## Oryza sativa Os02g0715400, Os02g0715400 protein [A3AAP8]

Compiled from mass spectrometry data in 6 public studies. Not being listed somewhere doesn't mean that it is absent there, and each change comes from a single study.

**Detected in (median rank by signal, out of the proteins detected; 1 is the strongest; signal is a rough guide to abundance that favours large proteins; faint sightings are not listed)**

- seed  rank 1300 of 6000 (1 study)
- leaf  rank 2600 of 6800 (4 studies, 200 to 4900)

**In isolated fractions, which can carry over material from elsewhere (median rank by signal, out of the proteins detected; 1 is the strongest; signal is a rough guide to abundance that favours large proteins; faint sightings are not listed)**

- mature grain, starch granules  rank 55 of 1200 (1 study)

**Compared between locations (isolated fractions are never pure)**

- seed vs leaf — Oryza sativa — 67x higher (n=3)